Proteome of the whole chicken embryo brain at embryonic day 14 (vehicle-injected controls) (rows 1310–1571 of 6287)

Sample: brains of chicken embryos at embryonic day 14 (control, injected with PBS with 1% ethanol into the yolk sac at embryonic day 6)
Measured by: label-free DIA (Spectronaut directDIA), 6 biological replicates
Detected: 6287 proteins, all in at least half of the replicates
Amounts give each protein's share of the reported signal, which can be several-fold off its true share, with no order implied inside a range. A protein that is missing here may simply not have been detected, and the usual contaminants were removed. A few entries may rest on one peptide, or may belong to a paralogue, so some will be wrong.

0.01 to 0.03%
symbol	name
A0A8V0YW94	Nup358/RanBP2 E3 ligase domain-containing protein
AARSD1	Alanyl-tRNA synthetase domain containing 1
ACSBG1	Acyl-CoA synthetase bubblegum family member 1
ACTL6A	Actin like 6A
ADAP1	ArfGAP with dual PH domains 1
AFDN	Afadin, adherens junction formation factor
AGK	Acylglycerol kinase, mitochondrial
AMPD2	AMP deaminase
ANK3	Ankyrin 3
ANKFY1	Ankyrin repeat and FYVE domain containing 1
ANP32B	Acidic leucine-rich nuclear phosphoprotein 32 family member B
APOA1BP	NAD(P)H-hydrate epimerase
APOV1	Apovitellenin-1
ARHGAP17	Rho GTPase activating protein 17
ARL6IP1	ADP ribosylation factor like GTPase 6 interacting protein 1
ARPP19	cAMP-regulated phosphoprotein 19
ATAD1	ATPase family AAA domain containing 1
ATP6V1D	V-type proton ATPase subunit D
ATXN2	Ataxin 2
BCL11B	BAF chromatin remodeling complex subunit BCL11B
BPGM	Phosphoglycerate mutase
BRSK1	BR serine/threonine kinase 1
C12orf10	MYG1 exonuclease
C5H14orf4	Interferon regulatory factor 2 binding protein like
C9orf64	Queuosine 5'-phosphate N-glycosylase/hydrolase
CAB39	Calcium binding protein 39
CACNA2D1	Calcium voltage-gated channel auxiliary subunit alpha2delta 1
CACNA2D2	Calcium voltage-gated channel auxiliary subunit alpha2delta 2
CAD	CAD protein
CASK	Calcium/calmodulin dependent serine protein kinase
CASKIN1	CASK interacting protein 1
CBX1	Chromobox 1
CD81	CD81 molecule
CDK5	Cyclin dependent kinase 5
CEP170B	Centrosomal protein 170B
CISD1	CDGSH iron sulfur domain 1
CLIC4	Chloride intracellular channel 4
CNTN2	Contactin-2
COA3	Cytochrome c oxidase assembly factor 3
COPS5	COP9 signalosome subunit 5
CORO1B	Coronin
CPSF6	Cleavage and polyadenylation specificity factor subunit 6
CYB5A	Cytochrome b5
DAD1	Dolichyl-diphosphooligosaccharide--protein glycosyltransferase subunit DAD1
DIRAS1	DIRAS family GTPase 1
DLG2	Discs large MAGUK scaffold protein 2
DLG3	Discs large MAGUK scaffold protein 3
DLGAP4	DLG associated protein 4
DNAJA4	DnaJ heat shock protein family (Hsp40) member A4
DNAJC6	DnaJ heat shock protein family (Hsp40) member C6
DOCK7	Dedicator of cytokinesis 7
DPP6	Dipeptidyl peptidase like 6
DR1	Protein Dr1
DYNLT1	Dynein light chain Tctex-type 1
ECPAS	Ecm29 proteasome adaptor and scaffold
EIF1AX	Eukaryotic translation initiation factor 4C
EIF3D	Eukaryotic translation initiation factor 3 subunit D
EIF3H	Eukaryotic translation initiation factor 3 subunit H
EIF3M	Eukaryotic translation initiation factor 3 subunit M
EIF5B	Eukaryotic translation initiation factor 5B
EMC1	ER membrane protein complex subunit 1
EMC2	ER membrane protein complex subunit 2
EML1	EMAP like 1
EPS15L1	Epidermal growth factor receptor substrate 15-like 1
ERI3	ERI1 exoribonuclease family member 3
EXOC4	Exocyst complex component Sec8
EZR	Ezrin
FAAP100	Fanconi anemia core complex associated protein 100
FAM120C	Family with sequence similarity 120A
FAM169A	Family with sequence similarity 169 member A
FAM179B	Pre-mRNA processing factor 39
FARP1	FERM, ARH/RhoGEF and pleckstrin domain protein 1
FMO4	Proline rich coiled-coil 2C
FN1	Fibronectin
GAL6	Gallinacin-6
GART	Trifunctional purine biosynthetic protein adenosine-3
GDAP1	Ganglioside induced differentiation associated protein 1
GFPT1	glutamine--fructose-6-phosphate transaminase (isomerizing)
GGT5	Glutathione hydrolase
GLB1	Beta-galactosidase
GNAZ	G protein subunit alpha z
GPC1	Glypican 1
GPX1	Glutathione peroxidase 1
GSS	Glutathione synthetase
GSTK1	Glutathione S-transferase kappa
HDLBP	High density lipoprotein binding protein
HERC4	HECT and RLD domain containing E3 ubiquitin protein ligase 4
HKDC1	hexokinase
HPCAL4	Hippocalcin like 4
HSDL2	Hydroxysteroid dehydrogenase like 2
IDE	Insulin degrading enzyme
IGF2BP1	Insulin-like growth factor 2 mRNA-binding protein 1
INPP1	Inositol polyphosphate 1-phosphatase
KBP	Probable glutamate receptor
KHDRBS2	KH RNA binding domain containing, signal transduction associated 2
KIF21A	Kinesin family member 21A
KIF21B	Kinesin family member 21B
KIF3A	Kinesin-like protein
KRT75L1	IF rod domain-containing protein
L-PGDS	Chondrogenesis associated lipocalin
LCMT1	Leucine carboxyl methyltransferase 1
LOC107050163	very-long-chain enoyl-CoA reductase
LOC107050229	Glucosylceramidase
LOC107050955	Desmoplakin spectrin-like domain-containing protein
LRP1	Low-density lipoprotein receptor-related protein 1
LRRC40	Leucine-rich repeat-containing protein 40
LSM4	U6 snRNA-associated Sm-like protein LSm4
LSM8	U6 snRNA-associated Sm-like protein LSm8
LUM	Lumican
MAB21L1	Putative nucleotidyltransferase MAB21L1
MARC1	Mitochondrial amidoxime reducing component 1
MGARP	Protein MGARP N-terminal domain-containing protein
MINPP1	Multiple inositol polyphosphate phosphatase 1
MOB4	MOB family member 4, phocein
MRI1	Methylthioribose-1-phosphate isomerase
MT-CYB	Cytochrome b
MT-ND3	NADH-ubiquinone oxidoreductase chain 3
MTCH2	Mitochondrial carrier 2
MTDH	Metadherin
NACAD	NAC-A/B domain-containing protein
NAMPTP1	Nicotinamide phosphoribosyltransferase
NAPB	NSF attachment protein beta
NASP	Nuclear autoantigenic sperm protein
NAXD	ATP-dependent (S)-NAD(P)H-hydrate dehydratase
NBEA	Neurobeachin
NDUFA1	NADH dehydrogenase [ubiquinone] 1 alpha subcomplex subunit 1
NDUFA11	NADH dehydrogenase [ubiquinone] 1 alpha subcomplex subunit 11
NDUFB4	NADH dehydrogenase [ubiquinone] 1 beta subcomplex subunit 4
NDUFS8	NADH dehydrogenase [ubiquinone] iron-sulfur protein 8, mitochondrial
NFASC	Neurofascin
NIF3L1	NGG1 interacting factor 3 like 1
NUCB2	Nucleobindin 2
NUDT21	Cleavage and polyadenylation specificity factor subunit 5
NUDT3	diphosphoinositol-polyphosphate diphosphatase
NUP93	Nuclear pore complex protein Nup93
P12902	Non-histone chromosomal protein HMG-14A
P28318	Protein MRP-126
PACS2	Phosphofurin acidic cluster sorting protein 2
PAK3	Serine/threonine-protein kinase PAK 3
PEPD	Peptidase D
PFDN1	Prefoldin subunit 1
PFDN5	Prefoldin subunit 5
PFKFB4	6-phosphofructo-2-kinase/fructose-2,6-biphosphatase 4
PHF24	PHD finger protein 24
PHF5A	PHD finger protein 5A
PHPT1L	14 kDa phosphohistidine phosphatase
POR	NADPH--cytochrome P450 reductase
PPM1B	Protein phosphatase, Mg2+/Mn2+ dependent 1B
PPM1G	Protein phosphatase, Mg2+/Mn2+ dependent 1G
PPP1R19B	Protein phosphatase 1 regulatory subunit 9B
PPP1R1A	Protein phosphatase 1 regulatory inhibitor subunit 1A
PRKDC	DNA-dependent protein kinase catalytic subunit
PRMT1	Protein arginine methyltransferase 8
PRNP	Major prion protein homolog
PRPF8	Pre-mRNA processing factor 8
PRXL2A	Peroxiredoxin like 2A
PSMG2	Proteasome assembly chaperone 2
PTPN11	Tyrosine-protein phosphatase non-receptor type 11
PTPRD	protein-tyrosine-phosphatase
QKI	KH domain-containing RNA-binding protein QKI
R3HCC1	R3H domain and coiled-coil containing 1
RAB3A	Ras-related protein Rab-3
RABEP1	Rabaptin, RAB GTPase binding effector protein 1
RABGAP1	RAB GTPase activating protein 1
RCC2	Regulator of chromosome condensation 2
RNASEK	Ribonuclease K
RPS15	Small ribosomal subunit protein uS19
RSU1	Ras suppressor protein 1
RTRAF	RNA transcription, translation and transport factor protein
SAR1A	GTP-binding protein SAR1a
SEC23IP	SEC23 interacting protein
SEPHS3	selenide, water dikinase
SEPTIN2	Septin-2
SIRT2	Sirtuin 2
SLC16A7	Solute carrier family 16 member 7
SLC25A12	Solute carrier family 25 member 12
SLC27A1	Solute carrier family 27 member 1
SLC2A1	Solute carrier family 2, facilitated glucose transporter member 1
SLC2A3	Solute carrier family 2, facilitated glucose transporter member 3
SLC6A1	Transporter
SLC8A2	Solute carrier family 8 member A2
SLIRP	SRA stem-loop interacting RNA binding protein
SMAP1	Small ArfGAP 1
SNRPE	Small nuclear ribonucleoprotein E
SNX27	Sorting nexin family member 27
SNX32	Sorting nexin
SOGA3	SOGA family member 3
SPIA4	Corticosteroid binding globulin
SPON1	Spondin-1
SRCIN1	SRC kinase signaling inhibitor 1
SRGAP3	SLIT-ROBO Rho GTPase activating protein 3
SRSF11	Serine and arginine rich splicing factor 11
STT3B	dolichyl-diphosphooligosaccharide--protein glycotransferase
SVIL	Supervillin
TARSL2	threonine--tRNA ligase
TBC1D5	TBC1 domain family member 5
TBCB	CAP-Gly domain-containing protein
TBK1	TANK binding kinase 1
TCEB1	Elongin-C
TCERG1	Transcription elongation regulator 1
TIAL1	RRM domain-containing protein
TIMM9	Mitochondrial import inner membrane translocase subunit Tim9
TIMP2	Metalloproteinase inhibitor 2
TMED7	Transmembrane p24 trafficking protein 7
TNPO1	Transportin 1
TNR	Tenascin-R
TOMM22	Mitochondrial import receptor subunit TOM22 homolog
TOP2B	DNA topoisomerase 2
TRA2B	Transformer 2 beta homolog
TSN	Translin
UAP1	UDP-N-acetylglucosamine pyrophosphorylase 1
UBA7	Ubiquitin-activating enzyme E1 C-terminal domain-containing protein
UBQLN4	Ubiquilin 4
UBR4	Ubiquitin protein ligase E3 component n-recognin 4
UEVLD	Tumor susceptibility 101
UFD1L	Ubiquitin fusion degradation 1 like (yeast)
USP24	ubiquitinyl hydrolase 1
WASF1	Wiskott-Aldrich syndrome protein family member
WDR77	WD repeat domain 77
ZC2HC1A	Zinc finger C2HC-type containing 1A

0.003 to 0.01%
gene name	name
A0A8V0X3V8	Catenin delta 2
A0A8V0X3W4	GYF domain-containing protein
A0A8V1ADY9	CaM kinase-like vesicle-associated protein
ABCD3	ATP binding cassette subfamily D member 3
ALDH6A1	Aldehyde dehydrogenase 6 family member A1
ANXA4	Annexin
ARHGEF7	Rho guanine nucleotide exchange factor 7
ARMC3	Armadillo repeat containing 3
ARVCF	Armadillo repeat deleted in velocardiofacial syndrome
ATP9A	Phospholipid-transporting ATPase
BID	BH3-interacting domain death agonist
CUL1	Cullin 1
DCTN5	Dynactin subunit 5
ENDOD1	Endonuclease domain containing 1
EXOC7	Exocyst complex component 7
GABARAPL2	GABA type A receptor associated protein like 2
HAGH	Hydroxyacylglutathione hydrolase, mitochondrial
HIP1	Huntingtin interacting protein 1
LINGO1	Leucine-rich repeat and immunoglobulin-like domain-containing nogo receptor-interacting protein 1
LOC107051449	Arrestin beta 1
MCU	Calcium uniporter protein
mesd	LRP chaperone MESD
MIA2	Endoplasmic reticulum export factor CTAGE5
NDUFB2	NADH dehydrogenase [ubiquinone] 1 beta subcomplex subunit 2, mitochondrial
PCCA	Propionyl-CoA carboxylase alpha chain, mitochondrial
PDE6D	Retinal rod rhodopsin-sensitive cGMP 3',5'-cyclic phosphodiesterase subunit delta
PRKAR1A	cAMP-dependent protein kinase type I-alpha regulatory subunit
PSME3	Proteasome activator complex subunit 3
RNF11	Ring finger protein 11
SNRPD1	Small nuclear ribonucleoprotein Sm D1
SPINK5	Ovoinhibitor
SRGAP1	SLIT-ROBO Rho GTPase activating protein 1
SRP68	Signal recognition particle subunit SRP68
SRP72	Signal recognition particle subunit SRP72
SWAP70	Switch-associated protein 70
TAOK1	TAO kinase 1
TM9SF3	Transmembrane 9 superfamily member
TMED5	Transmembrane p24 trafficking protein 5
TMEM30A	Cell cycle control protein
TRAPPC4	Trafficking protein particle complex 4
UBAP2L	Ubiquitin associated protein 2 like
YTHDF3	YTH domain-containing family protein